Caenorhabditis elegans Gamma-glutamylcyclotransferase family protein (CELE_F42A10.9) [Q65ZK1]

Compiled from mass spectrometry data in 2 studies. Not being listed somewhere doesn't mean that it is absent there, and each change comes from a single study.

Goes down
UV-B (60 mJ/cm2, 6 h) vs mock treatment, in whole L1 larvae of Caenorhabditis elegans (wild type N2): 4.7× (n=5)
UV-B (60 mJ/cm2, 6 h) vs mock treatment, in whole L1 larvae of Caenorhabditis elegans lin-52(n771) mutants: 3.5× (n=5)
cisplatin (300 ug/ml, 6 h) vs untreated, in sek-1 mutants, in 1-day-old adult Caenorhabditis elegans sek-1 mutant worms: 1.6× (n=4)